MRPL37 – mitochondrial ribosomal protein L37, Equus caballus

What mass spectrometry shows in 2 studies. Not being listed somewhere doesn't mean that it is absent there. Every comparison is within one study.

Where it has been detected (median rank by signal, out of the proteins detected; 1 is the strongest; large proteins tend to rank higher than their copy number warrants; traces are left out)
right ventricle: no. 1400 of 4600 (1 study)
left ventricle: no. 1400 of 3600 (2 studies, 1200 to 1500)
left atrium: no. 1600 of 3800 (2 studies, 1400 to 1800)
right atrium: no. 1800 of 3900 (2 studies, 1600 to 1900)